# Targets of the PL6 pyridoxal probe in Escherichia coli K12 ΔpdxJ cells

Pyridoxal 5'-phosphate (PLP) is a cofactor that forms a Schiff base with a lysine in the active site of its enzymes. Here live E. coli K12 ΔpdxJ, a strain unable to make PLP, was given the alkyne-bearing pyridoxal analogue PL6. Probe-bound proteins were trapped by borohydride reduction, clicked to biotin, enriched on avidin and compared with a DMSO control.

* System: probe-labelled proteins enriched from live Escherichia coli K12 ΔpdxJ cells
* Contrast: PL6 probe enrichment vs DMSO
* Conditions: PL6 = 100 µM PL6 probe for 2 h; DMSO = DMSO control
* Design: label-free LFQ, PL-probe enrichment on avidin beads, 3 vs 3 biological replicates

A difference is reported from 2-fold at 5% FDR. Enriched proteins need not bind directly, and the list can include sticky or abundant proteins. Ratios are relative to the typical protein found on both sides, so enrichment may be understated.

Of 1069 proteins tested, 48 were enriched.

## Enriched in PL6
* yggS, Pyridoxal phosphate homeostasis protein | 61×
* ppiD, Periplasmic chaperone PpiD | 60×
* osmC, Peroxiredoxin OsmC | 12×
* yggN, Uncharacterized protein YggN | 7.9×
* metC, Cystathionine beta-lyase MetC | 6.7×
* selA, L-seryl-tRNA(Sec) selenium transferase | 5.9×
* ydgA, Protein YdgA | 5.7×
* ldcC, Constitutive lysine decarboxylase | 5.7×
* gatA, PTS system galactitol-specific EIIA component | 5.4×
* manX, PTS system mannose-specific EIIAB component | 5×
* pyrD, Dihydroorotate dehydrogenase (quinone) | 4.6×
* ubiH, 2-octaprenyl-6-methoxyphenol hydroxylase | 4.1×
* gatZ, D-tagatose-1,6-bisphosphate aldolase subunit GatZ | 4×
* pntA, NAD(P) transhydrogenase subunit alpha | 4×
* alr, Alanine racemase, biosynthetic | 3.6×
* nrdA, Ribonucleoside-diphosphate reductase 1 subunit alpha | 3.5×
* metH, Methionine synthase | 3.3×
* yqjD, Uncharacterized protein YqjD | 3.2×
* ftsZ, Cell division protein FtsZ | 3×
* ygaM, Uncharacterized protein YgaM | 3×
* miaB, tRNA-2-methylthio-N(6)-dimethylallyladenosine synthase | 2.9×
* moaB, Molybdenum cofactor biosynthesis protein B | 2.9×
* lpxC, UDP-3-O-acyl-N-acetylglucosamine deacetylase | 2.9×
* secD, Protein translocase subunit SecD | 2.8×
* yeaG, Serine/threonine kinase YeaG | 2.6×
* fabG, 3-oxoacyl-[acyl-carrier-protein] reductase FabG | 2.6×
* ssb, Single-stranded DNA-binding protein | 2.5×
* mnmA, tRNA-specific 2-thiouridylase MnmA | 2.4×
* tnaA, Tryptophanase | 2.4×
* mgtA, Magnesium-transporting ATPase, P-type 1 | 2.4×
* yjdN, Protein YjdN | 2.3×
* trpB, Tryptophan synthase beta chain | 2.3×
* ubiE, Ubiquinone/menaquinone biosynthesis C-methyltransferase UbiE | 2.2×
* cydC, Glutathione/L-cysteine transport system ATP-binding/permease protein CydC | 2.2×
* thrC, Threonine synthase | 2.1×
* pspA, Phage shock protein A | 2.1×
* recA, Protein RecA | 2.1×
* argD, Acetylornithine/succinyldiaminopimelate aminotransferase | 2.1×
* tig, Trigger factor | 2×

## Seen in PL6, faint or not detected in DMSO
* flu, Antigen 43 | 3/3 replicates
* mrcB, Penicillin-binding protein 1B | 3/3 replicates
* fepA, Ferrienterobactin receptor | 3/3 replicates
* wbbJ, Putative lipopolysaccharide biosynthesis O-acetyl transferase WbbJ | 3/3 replicates
* uidR, HTH-type transcriptional regulator UidR | 3/3 replicates
* aas, Bifunctional protein Aas | 3/3 replicates
* rcsB, Transcriptional regulatory protein RcsB | 3/3 replicates
* ftsA, Cell division protein FtsA | 3/3 replicates
* coaE, Dephospho-CoA kinase | 3/3 replicates

Besides the PLP-binding protein YggS, relatively few of the hits are PLP enzymes. Cystathionine beta-lyase MetC, SelA, LdcC, alanine racemase and tryptophanase are among them, while PpiD and the peroxiredoxin OsmC rank high without a known PLP link. This probe appears poorly selective for PLP-dependent enzymes.